PBG1 (Proteasome subunit beta type-4), Arabidopsis thaliana [Q7DLR9]

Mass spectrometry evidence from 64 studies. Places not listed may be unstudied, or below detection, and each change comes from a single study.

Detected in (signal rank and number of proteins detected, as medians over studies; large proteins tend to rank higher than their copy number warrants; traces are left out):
embryo | #220 of 1900 (1 study)
seed | #590 of 4600 (2 studies, 540 to 630)
cell suspension culture | #670 of 4800 (1 study)
root | #740 of 4800 (7 studies, 430 to 1900)
dry seed | #660 of 2800 (1 study)
seedling | #780 of 3900 (20 studies, middle half 570 to 1000)
cultured cells | #770 of 3500 (3 studies, 430 to 1100)
leaf epidermis | #800 of 3700 (1 study)
leaf epidermis (Arabidopsis thaliana with Fusarium graminearum) | #800 of 3600 (1 study)
whole plant | #940 of 4600 (5 studies, 720 to 1400)
mature pollen | #900 of 3700 (1 study)
rosette | #940 of 3800 (3 studies, 460 to 1900)
shoot | #1100 of 4400 (5 studies, 810 to 1700)
leaf | #840 of 2600 (12 studies, middle half 740 to 1000)
seedling (Arabidopsis thaliana with Actinacidiphila bryophytorum) | #870 of 2400 (1 study)
seedling (Arabidopsis thaliana with Actinacidiphila cocklensis) | #880 of 2400 (1 study)

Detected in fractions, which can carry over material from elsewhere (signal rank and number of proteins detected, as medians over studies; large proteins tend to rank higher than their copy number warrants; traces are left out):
cell suspension culture, soluble fraction | #230 of 6000 (1 study)
leaf, cell wall | #260 of 2300 (1 study)
seed, monosomes | #560 of 6300 (1 study)
leaf apoplast, apoplastic fluid | #320 of 1800 (1 study)
leaf apoplast, apoplastic fluid (Arabidopsis thaliana with Albugo laibachii) | #390 of 2000 (1 study)
hypocotyl, cytosol | #470 of 2900 (1 study)
leaf apoplast, apoplastic fluid (Arabidopsis thaliana with Albugo candida) | #450 of 2000 (1 study)
leaf, apoplastic fluid | #390 of 1300 (1 study)
leaf, membranes | #760 of 2600 (1 study)
seed, polysomes | #1200 of 6400 (1 study)

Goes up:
Cvi-0 vs Col-0, imbibed seeds, monosomal fraction — seeds of Arabidopsis thaliana accession Cvi-0 vs seeds of Arabidopsis thaliana accession Col-0 — 2.3x (n=3)
Cvi-0 vs Col-0, imbibed seeds, polysomal fraction — seeds of Arabidopsis thaliana accession Cvi-0 vs seeds of Arabidopsis thaliana accession Col-0 — 1.7x (n=3)

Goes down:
72 h white light vs 0 h (etiolated) — whole seedlings of Arabidopsis thaliana Col-0 grown 3 days in the dark — 1.5x (n=3)
96 h white light vs 0 h (etiolated) — whole seedlings of Arabidopsis thaliana Col-0 grown 3 days in the dark — 1.7x (n=3)

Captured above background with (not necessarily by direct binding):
PAG1 pull-down vs untagged Col-0 control, both without ATP — affinity purifications from Arabidopsis thaliana seedlings — 390x (n=3)
RPT4a pull-down vs untagged Col-0 control, both without ATP — affinity purifications from Arabidopsis thaliana seedlings — 30x (n=3)
RPT4b pull-down vs untagged Col-0 control, both without ATP — affinity purifications from Arabidopsis thaliana seedlings — 19x (n=3)
PAG1 pull-down vs untagged Col-0 control, both with ATP — affinity purifications from Arabidopsis thaliana seedlings — 69x (n=3)
RPT4a pull-down vs untagged Col-0 control, both with ATP — affinity purifications from Arabidopsis thaliana seedlings — 58x (n=3)
3HA-FBW2 pull-down vs Col-0 control — anti-HA immunoprecipitates from Arabidopsis thaliana seedlings — quantified only in FBW2 bait (n=4)
3HA-FBW2 pull-down in ago1-27 mutant vs Col-0 control — anti-HA immunoprecipitates from Arabidopsis thaliana seedlings — quantified only in FBW2 in ago1-27 (n=4)